# MRPL40 (mitochondrial ribosomal protein L40) in Equus caballus [ENSECAP00000007751]

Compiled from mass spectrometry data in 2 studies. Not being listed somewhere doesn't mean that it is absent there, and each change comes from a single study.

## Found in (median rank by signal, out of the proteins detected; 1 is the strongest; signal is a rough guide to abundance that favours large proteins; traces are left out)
• left ventricle: rank 1800 of 3600 (2 studies, 1500 to 2100)
• right ventricle: rank 2100 of 4600 (1 study)
• left atrium: rank 2000 of 3800 (2 studies, 1900 to 2100)
• right atrium: rank 2800 of 4800 (1 study)